# Oryza sativa LOC_Os03g59590 Mitochondrial Rho GTPase

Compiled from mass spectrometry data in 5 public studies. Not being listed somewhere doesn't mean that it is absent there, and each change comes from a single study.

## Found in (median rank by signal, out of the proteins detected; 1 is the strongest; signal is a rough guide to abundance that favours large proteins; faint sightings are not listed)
• anther | no. 170 of 1700 (1 study)
• leaf (Oryza sativa with Magnaporthe oryzae) | no. 440 of 2300 (1 study)
• shoot | no. 650 of 4300 (1 study)
• shoot (Oryza sativa with Rhizoctonia solani) | no. 660 of 4300 (1 study)
• leaf | no. 680 of 2900 (3 studies, 360 to 790)

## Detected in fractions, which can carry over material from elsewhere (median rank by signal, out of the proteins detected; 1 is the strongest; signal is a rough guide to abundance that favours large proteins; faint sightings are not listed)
• shoot, extracellular vesicles (Oryza sativa with Rhizoctonia solani) | no. 460 of 3300 (1 study)
• shoot, extracellular vesicles | no. 720 of 3900 (1 study)